ntl-4, NOT-Like (Yeast CCR4/NOT complex component) in Caenorhabditis elegans

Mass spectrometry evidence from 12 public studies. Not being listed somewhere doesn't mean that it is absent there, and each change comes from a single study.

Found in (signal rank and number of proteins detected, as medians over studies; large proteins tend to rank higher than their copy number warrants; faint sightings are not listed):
- young adult [no. 1900 of 5400 (1 study)]
- whole animal [no. 2100 of 5500 (2 studies, 1800 to 2300)]
- gonad [no. 1700 of 2700 (1 study)]
- whole organism [no. 2900 of 5100 (3 studies, 2400 to 3200)]
- whole body [no. 2900 of 5100 (4 studies, 2600 to 3100)]

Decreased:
- adult day 12 vs adult day 2, both control RNAi, in whole adult Caenorhabditis elegans worms fed E. coli HT115: 1.8× (n=5)

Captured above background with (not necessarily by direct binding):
- GS::RPM-1 (wild-type or ligase-dead) pull-down vs GS::GFP pull-down, in mixed-stage Caenorhabditis elegans whole-animal lysates, GS-tag affinity purifications: 5.8× (n=6)
- UV-crosslinked vs non-crosslinked oligo(dT) capture, wild type, in oligo(dT) pull-downs from young adult wild-type Caenorhabditis elegans worms: quantified only in WT crosslinked (n=2)
- UV-crosslinked vs non-crosslinked oligo(dT) capture, vhl-1(ok161) mutant, in oligo(dT) pull-downs from young adult vhl-1(ok161) mutant Caenorhabditis elegans worms: quantified only in vhl-1 crosslinked (n=2)